== Small molecules identified in edible cricket sold in Italy ==

Crickets (family Gryllidae) sold as food in Italy were extracted with ethanol and profiled by reversed-phase liquid chromatography with tandem mass spectrometry in positive ion mode. Edible insects are eaten whole, so the extract reflects the entire body, including gut contents. Compounds were named by matching fragment spectra against reference libraries, which yields a short list.

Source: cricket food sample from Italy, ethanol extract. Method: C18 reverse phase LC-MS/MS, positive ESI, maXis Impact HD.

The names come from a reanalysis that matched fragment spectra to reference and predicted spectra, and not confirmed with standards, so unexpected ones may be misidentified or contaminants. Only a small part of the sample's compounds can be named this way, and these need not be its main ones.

Glycerophosphocholine
Histidine
Riboflavin
Tryptophan
Tyrosine
Tyrosyl-proline

Half the identifications are free aromatic and basic amino acids (tyrosine, tryptophan and histidine), along with the dipeptide tyrosyl-proline. Glycerophosphocholine, a product of membrane phospholipid breakdown, and the vitamin riboflavin are also present.